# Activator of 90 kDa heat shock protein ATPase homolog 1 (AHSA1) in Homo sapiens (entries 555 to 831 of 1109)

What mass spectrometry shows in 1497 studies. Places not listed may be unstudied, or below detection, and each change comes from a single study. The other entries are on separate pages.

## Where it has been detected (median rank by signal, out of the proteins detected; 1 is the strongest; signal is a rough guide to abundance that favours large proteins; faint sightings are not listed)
MKN45 cells [#740 of 2400 (1 study)]
transplanted colon organoids [#1000 of 4700 (1 study)]
HMC3 cells [#1400 of 8100 (2 studies, 820 to 1900)]
lung tumor [#1000 of 4700 (5 studies, 480 to 1400)]
regulatory T cells [#850 of 3100 (1 study)]
nasal epithelium ALI culture (Homo sapiens with Severe acute respiratory syndrome coronavirus 2) [#1000 of 4300 (1 study)]
memory T cells [#1100 of 5500 (1 study)]
maternal-fetal contact region [#530 of 1200 (1 study)]
bile [#690 of 2000 (2 studies, 120 to 1300)]
BEAS-2B cells [#1100 of 5100 (2 studies, 980 to 1200)]
786-O cells [#670 of 1900 (2 studies, 570 to 770)]
conventional CD4+ T cells [#840 of 3000 (1 study)]
bone marrow leukemic blasts [#720 of 2200 (1 study)]
granulosa cells [#980 of 4000 (4 studies, 390 to 1300)]
coronary artery smooth muscle cells [#930 of 3600 (2 studies, 910 to 950)]
chronic lymphocytic leukemia cells [#960 of 3800 (3 studies, 530 to 1200)]
OMM2.3 cells [#900 of 3300 (1 study)]
amygdala [#650 of 1700 (1 study)]
B cells [#840 of 2900 (3 studies, 670 to 2500)]
SNU-475 cells [#500 of 1000 (1 study)]
umbilical cord blood [#730 of 2200 (1 study)]
UM-UC-3 cells [#1000 of 4100 (2 studies, 480 to 1500)]
Caki-1 cells [#740 of 2200 (3 studies, 600 to 1000)]
T-ALL cells [#1100 of 4800 (2 studies, 970 to 1200)]
OSU-CLL cells [#460 of 840 (1 study)]
peripheral blood AML blasts [#1200 of 5500 (1 study)]
KURAMOCHI cells [#1100 of 5100 (1 study)]
iPSC-derived microglia [#1100 of 4800 (4 studies, 580 to 1700)]
cultured adipocytes [#1200 of 6000 (1 study)]
tumor [#1300 of 6200 (1 study)]
MRC-5 cells [#1100 of 4700 (2 studies, 710 to 1500)]
lung airway cells [#620 of 1500 (1 study)]
iPSC-derived cardiac cells [#1300 of 6800 (1 study)]
SW480 and SW620 cells [#970 of 3700 (1 study)]
Caki-2 cells [#920 of 3300 (1 study)]
blood serum [#590 of 1300 (1 study)]
naive T cells [#1200 of 5400 (1 study)]
HGEK-16 gingival keratinocytes [#900 of 3100 (1 study)]
frontal cortex [#960 of 3500 (6 studies, 700 to 1200)]
brainstem organoids [#890 of 3000 (1 study)]
BxPC-3 cells [#940 of 3300 (3 studies, 200 to 940)]
HGEK-16 gingival keratinocytes (Homo sapiens with Aggregatibacter actinomycetemcomitans) [#940 of 3300 (1 study)]
HGEK-16 gingival keratinocytes (Homo sapiens with Aggregatibacter aphrophilus with Aggregatibacter actinomycetemcomitans) [#940 of 3300 (1 study)]
Huh7 cells (Homo sapiens with Poliovirus) [#690 of 1800 (1 study)]
CD8+ T cell clones [#880 of 2800 (1 study)]
jejunal enteroids [#1300 of 6700 (1 study)]
urinary bladder [#910 of 3100 (2 studies, 790 to 1000)]
colon [#1100 of 4400 (7 studies, 800 to 1800)]
brain [#1100 of 4500 (4 studies, 580 to 1200)]
colon organoids [#960 of 3300 (3 studies, 820 to 1100)]
low-density neutrophils [#940 of 3200 (1 study)]
HCCLM3 cells [#1300 of 5800 (1 study)]
colorectal tumor [#1100 of 4000 (5 studies, 760 to 1200)]
left ventricle myocardium [#870 of 2700 (2 studies, 420 to 1300)]
placenta [#750 of 2100 (2 studies, 510 to 1000)]
CA1 region of hippocampus [#1200 of 5300 (1 study)]
neural stem cell spheroids [#860 of 2600 (1 study)]
ACHN cells [#980 of 3400 (1 study)]
RH36 cells [#1100 of 4300 (1 study)]
LN-229 cells [#900 of 2900 (1 study)]
lens [#500 of 880 (2 studies, 380 to 620)]
pericytes (Homo sapiens with Human immunodeficiency virus 1 with Severe acute respiratory syndrome coronavirus 2) [#1400 of 6500 (1 study)]
pancreatic ductal adenocarcinoma cells [#640 of 1400 (1 study)]
T2 cells [#1200 of 4700 (1 study)]
RPTEC/TERT1 cells [#980 of 3300 (2 studies, 900 to 1000)]
SiHa cells (Homo sapiens with Human papillomavirus type 16) [#1100 of 3900 (1 study)]
glioma stem cells [#1400 of 7000 (3 studies, 980 to 2100)]
ABC-1 cells [#980 of 3300 (1 study)]
rectal cancer [#1100 of 4000 (1 study)]
embryoid bodies [#1500 of 7200 (1 study)]
CD3+ T cells [#950 of 3100 (1 study)]
foreskin fibroblasts [#940 of 3000 (3 studies, 680 to 960)]
pericytes [#1400 of 6500 (1 study)]
ventricular zone [#880 of 2600 (1 study)]
UPMM2 cells [#940 of 3000 (1 study)]
primary hepatocytes [#1300 of 5400 (2 studies)]
internal thoracic artery endothelial cells [#960 of 3000 (1 study)]
cerebellum [#1100 of 3700 (5 studies, 390 to 1400)]
induced regulatory T cells [#1000 of 3500 (1 study)]
QH cells [#1000 of 3500 (1 study)]
fibroblasts [#1300 of 5700 (6 studies, 770 to 1800)]
tumor-associated macrophages [#1200 of 4700 (2 studies, 940 to 1500)]
vertebra [#1300 of 5700 (1 study)]
peripheral blood leukocytes [#1100 of 4100 (1 study)]
menstrual blood-derived mesenchymal stem cells [#630 of 1300 (1 study)]
intestinal organoid monolayers (Homo sapiens with microbial community) [#1400 of 6300 (1 study)]
ECRF24 cells [#1000 of 3300 (1 study)]
tumor interstitial fluid [#840 of 2200 (1 study)]
metastatic tumor [#810 of 2100 (1 study)]
intrahepatic cholangiocarcinoma cell lines [#920 of 2700 (1 study)]
UMRC-2 cells [#880 of 2400 (1 study)]
H226 cells [#1000 of 3100 (1 study)]
tonsil [#1100 of 3600 (2 studies, 980 to 1200)]
pheochromocytoma cells [#1100 of 3600 (1 study)]
breast cell lines [#880 of 2300 (1 study)]
LGG275 astrocytoma cells [#1300 of 5300 (1 study)]
iPSC-derived neural stem cells (Homo sapiens with Dengue virus) [#710 of 1500 (1 study)]
hepatocyte-like cells [#1100 of 3300 (1 study)]
pericytes (Homo sapiens with Severe acute respiratory syndrome coronavirus 2) [#1500 of 6500 (1 study)]
UPMD2 cells [#1000 of 3200 (1 study)]
left ventricle [#1300 of 5000 (5 studies, 890 to 2000)]
exocrine pancreas [#1400 of 5800 (2 studies, 1300 to 1500)]
myoblasts (Homo sapiens with Zika virus) [#1100 of 3300 (1 study)]
triple-negative breast cancer cells [#880 of 2300 (1 study)]
MRC-5 cells (Homo sapiens with Simian adenovirus Y25 with Severe acute respiratory syndrome coronavirus 2) [#1400 of 5900 (1 study)]
kidney tubulointerstitium [#1500 of 6800 (1 study)]
MD55A3 cells [#1600 of 7700 (1 study)]
bone marrow [#1200 of 3800 (2 studies, 1100 to 1200)]
iPSC-derived astrocytes [#1600 of 6800 (4 studies, 590 to 3900)]
THP-1 macrophages (Homo sapiens with Vaccinia virus) [#1600 of 7200 (1 study)]
bone marrow stromal cells [#1000 of 2800 (2 studies)]
iPSC-derived neural stem cells [#740 of 1500 (1 study)]
brown adipocytes [#1100 of 3100 (1 study)]
adipose-derived stem cells [#1100 of 3100 (1 study)]
lung [#1300 of 4700 (7 studies, 500 to 2000)]
LX-2 cells [#1600 of 7300 (2 studies, 1400 to 1900)]
cortical plate [#980 of 2600 (1 study)]
pancreatic islets [#1300 of 4700 (3 studies, 1300 to 1600)]
patient-derived tumoroids [#1600 of 6600 (1 study)]
iPSC-derived neural stem cells (Homo sapiens with Zika virus) [#750 of 1500 (1 study)]
monocyte-derived macrophages [#1200 of 3900 (10 studies, middle half 720 to 1300)]
cytotrophoblast progenitor cells [#1000 of 2900 (1 study)]
bone marrow mesenchymal stromal cells [#1400 of 4800 (2 studies, 1300 to 1400)]
prefrontal cortex [#790 of 1600 (3 studies, 770 to 970)]
KARPAS-45 cells [#1100 of 3400 (1 study)]
retina [#1300 of 4100 (2 studies, 1100 to 1400)]
iPSC-derived podocytes [#1200 of 3400 (1 study)]
TIG-3 cells [#1600 of 6700 (1 study)]
Huh7 cells (Homo sapiens with Zika virus) [#840 of 1800 (1 study)]
cancer-associated fibroblasts [#1600 of 6700 (2 studies, 1300 to 1900)]
thyroid [#880 of 1900 (1 study)]
differentiated neural progenitor cells [#1500 of 5900 (1 study)]
bone marrow mesenchymal progenitor cells [#1200 of 3500 (1 study)]
dorsolateral prefrontal cortex [#1100 of 2800 (1 study)]
MCF7-TR cells [#720 of 1300 (1 study)]
myoblasts [#1000 of 2700 (2 studies)]
SCC-25 cells [#1200 of 3300 (1 study)]
cerebellar cortex [#780 of 1500 (1 study)]
epidermis of skin equivalent [#1200 of 3700 (1 study)]
glioblastoma tumor [#1100 of 3100 (1 study)]
HCA2 fibroblasts [#910 of 2000 (1 study)]
skin fibroblasts [#1300 of 4100 (9 studies, middle half 820 to 1400)]
cardiac microtissue [#1200 of 3300 (1 study)]
colon mucosa [#1300 of 3700 (4 studies, 1200 to 1800)]
thyroid gland [#1300 of 4100 (2 studies, 990 to 1700)]
iPSC-derived macrophages [#1400 of 4500 (4 studies, 840 to 1600)]
liver spheroids [#1600 of 5900 (1 study)]
HLE-B3 cells [#1400 of 4600 (1 study)]
JHOC-5 cells [#1700 of 6900 (2 studies, 1000 to 2500)]
cartilage chondrocytes [#1200 of 3100 (1 study)]
BJ fibroblasts [#1100 of 2500 (1 study)]
white matter [#940 of 2000 (6 studies, 290 to 1200)]
pancreas [#1400 of 4500 (5 studies, 1200 to 2200)]
skeletal muscle myotubes [#1200 of 3400 (2 studies, 1200 to 1300)]
endometrial stromal cells [#760 of 1300 (1 study)]
stratum corneum [#1300 of 3500 (1 study)]
diffuse intrinsic pontine glioma cells [#1200 of 3300 (1 study)]
urine [#1000 of 2300 (1 study)]
cortical neurons [#1000 of 2200 (1 study)]
platelets [#1300 of 3500 (5 studies, 1200 to 1900)]
pancreatic ductal adenocarcinoma xenograft (Homo sapiens with Mus musculus) [#1100 of 2800 (1 study)]
blood platelets [#1200 of 3200 (3 studies, 1200 to 1500)]
skin-derived mast cells [#1400 of 4100 (1 study)]
heart [#1300 of 3500 (4 studies, 970 to 1800)]
upper respiratory tract swabs (Homo sapiens with Severe acute respiratory syndrome coronavirus 2) [#770 of 1200 (1 study)]
HSMM-C3 cells [#1400 of 4100 (1 study)]
interventricular septum [#1600 of 5400 (1 study)]
OV231 cells [#1900 of 7200 (1 study)]
subcutaneous adipose tissue [#1500 of 4800 (2 studies, 1000 to 2100)]
articular chondrocytes [#1900 of 7200 (1 study)]
differentiated SH-SY5Y cells [#830 of 1300 (1 study)]
sperm [#1400 of 4000 (7 studies, 790 to 1600)]
CD4+CCR6+ T cells [#1600 of 5000 (1 study)]
PANC-1 and stellate cell co-culture [#1100 of 2200 (1 study)]
macrophages [#1400 of 3600 (2 studies, 1300 to 1400)]
H1944 cells [#1200 of 2700 (1 study)]
glioblastoma stem cells [#1300 of 3400 (1 study)]
kidney organoids [#1400 of 3800 (2 studies, 1000 to 1800)]
kidney [#1400 of 3600 (6 studies, 990 to 2200)]
heart left ventricle [#1300 of 3100 (5 studies, 780 to 1600)]
anus [#1200 of 2600 (1 study)]
breast [#1800 of 5900 (3 studies, 980 to 2000)]
RT-112 cells [#1200 of 2600 (2 studies, 600 to 1800)]
NUGC-4 cells [#1100 of 2300 (1 study)]
ascending colon [#1100 of 2300 (1 study)]
prostate [#1600 of 4700 (2 studies)]
SGBS preadipocytes [#1200 of 2600 (1 study)]
nasal secretions [#880 of 1400 (1 study)]
monocytes (Homo sapiens with Zika virus) [#1300 of 2800 (1 study)]
fibroblasts (Homo sapiens with Human betaherpesvirus 5) [#2000 of 6900 (1 study)]
451Lu cells [#1500 of 4000 (1 study)]
induced hepatocytes [#1800 of 5900 (1 study)]
craniopharyngioma [#1700 of 5300 (1 study)]
SNU-423 cells [#2000 of 6600 (1 study)]
monocytes [#1300 of 2900 (4 studies, 820 to 2100)]
bone marrow plasma cells [#1700 of 4900 (2 studies, 1300 to 2100)]
pelvis [#1800 of 5400 (1 study)]
alveolar type 2 epithelial cells [#1200 of 2600 (1 study)]
synovial membrane [#2000 of 7000 (1 study)]
epidermal keratinocytes [#1200 of 2600 (2 studies, 480 to 2000)]
tear fluid [#1400 of 3100 (4 studies, 580 to 1600)]
vertebra bone marrow [#1800 of 5400 (1 study)]
liver [#1700 of 4700 (21 studies, middle half 1300 to 2200)]
thoracic aorta [#2000 of 6800 (1 study)]
neutrophils [#1400 of 3100 (4 studies, 1200 to 1800)]
circulating osteoprogenitor cells [#1300 of 2900 (1 study)]
epidermis [#1200 of 2300 (3 studies, 850 to 1500)]
esophagus [#1500 of 3400 (5 studies, 1000 to 2100)]
skull [#1800 of 5100 (1 study)]
blood neutrophils [#1600 of 4100 (5 studies, 1300 to 2200)]
Hep3B2.1-7 cells [#2100 of 6600 (1 study)]
MDA-MB-435 cells [#1200 of 2000 (1 study)]
soleus muscle [#1800 of 4700 (2 studies, 1400 to 2200)]
skeletal muscle [#1400 of 2700 (11 studies, middle half 1100 to 1600)]
paraganglioma [#1600 of 3500 (1 study)]
left atrium [#2000 of 5300 (1 study)]
jejunal mucosa [#2200 of 6400 (1 study)]
aortic valve [#1700 of 3800 (1 study)]
right atrium [#2000 of 5200 (2 studies, 1900 to 2000)]
Huh7 cells (Homo sapiens with Dengue virus) [#1200 of 1800 (1 study)]
pancreatic stroma [#2000 of 5300 (1 study)]
ReN-derived astrocytes [#1300 of 2300 (1 study)]
valve interstitial cells [#2400 of 7600 (1 study)]
Tig120 fibroblasts [#1600 of 3500 (1 study)]
bone marrow stromal stem cells [#1700 of 3700 (1 study)]
skeletal muscle fibers [#1400 of 2400 (3 studies, 460 to 2200)]
femoral artery [#1700 of 3600 (1 study)]
jejunal enterocytes [#2200 of 6200 (1 study)]
sputum [#1200 of 1800 (1 study)]
hepatocyte spheroids [#1600 of 3200 (3 studies, 630 to 1700)]
thrombus [#1400 of 2300 (1 study)]
mammary xenograft tumor (Homo sapiens with Mus musculus) [#2600 of 8100 (1 study)]
skin [#1700 of 3600 (8 studies, middle half 1300 to 2100)]
nasal mucosa [#1800 of 4000 (1 study)]
CuFi-5 cells [#1700 of 3700 (1 study)]
myospheres [#1400 of 2500 (1 study)]
myocardium [#1500 of 2800 (1 study)]
hepatic stellate cells [#2300 of 6400 (1 study)]
exocrine pancreas parenchyma [#2200 of 5900 (1 study)]
HepaRG cells [#1400 of 2200 (3 studies, 1100 to 1400)]
sonicate fluid [#1500 of 2700 (1 study)]
infrarenal aorta [#1400 of 2300 (1 study)]
pancreatic tumor epithelium [#1700 of 3200 (1 study)]
trigeminal ganglion [#1400 of 2300 (1 study)]
PEO1 cells [#2400 of 6300 (1 study)]
iPSC-derived cardioids [#2000 of 4600 (1 study)]
gingival crevicular fluid (Homo sapiens with microbial community) [#1500 of 2500 (1 study)]
right atrial appendage [#1900 of 3900 (1 study)]
carotid atherosclerotic plaque [#2100 of 4400 (1 study)]
amnion [#1400 of 2100 (1 study)]
left atrial appendage [#1500 of 2200 (1 study)]
uterine fluid [#1600 of 2400 (1 study)]
astrocytes (Homo sapiens with Severe acute respiratory syndrome coronavirus 2) [#2400 of 5600 (1 study)]
muscle-tendon tissue [#1700 of 3000 (1 study)]
adipocytes [#2000 of 3700 (2 studies, 1400 to 2500)]
mitral valve [#1800 of 3000 (1 study)]
kidney cortex [#2200 of 4600 (2 studies, 1700 to 2700)]
pleura [#2400 of 5500 (1 study)]
astrocytes (Homo sapiens with Human immunodeficiency virus 1 with Severe acute respiratory syndrome coronavirus 2) [#2500 of 5600 (1 study)]
choroid plexus organoids [#2600 of 6300 (1 study)]
hepatocytes [#2100 of 4100 (7 studies, 1100 to 2900)]
motor cortex [#1800 of 3000 (1 study)]
skin tumor [#2700 of 6500 (1 study)]
pelvis bone marrow [#2500 of 5500 (1 study)]
bile duct [#2400 of 4600 (1 study)]
iris [#1900 of 2800 (1 study)]
colon submucosa/wall [#2000 of 3000 (1 study)]
proximal tubular epithelial cells [#3100 of 6400 (1 study)]
temporal artery [#2600 of 4200 (1 study)]
N/TERT-1 keratinocytes [#3400 of 6900 (1 study)]
occipital artery [#2700 of 4200 (1 study)]
HFF cells infected with parasites (Toxoplasma gondii with Homo sapiens) [#2800 of 4000 (1 study)]

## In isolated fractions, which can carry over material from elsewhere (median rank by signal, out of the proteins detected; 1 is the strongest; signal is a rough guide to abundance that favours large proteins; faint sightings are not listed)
SH-SY5Y cells, cell surface [#45 of 2300 (1 study)]
NCI-H358 cells in decellularized lung scaffold, extracellular matrix extract (Homo sapiens with Rattus norvegicus) [#55 of 3000 (1 study)]
naive pluripotent stem cells, chromatin [#130 of 5600 (1 study)]
HUVEC, culture medium [#100 of 3100 (1 study)]
MIA PaCa-2 cells, soluble fraction [#110 of 2000 (1 study)]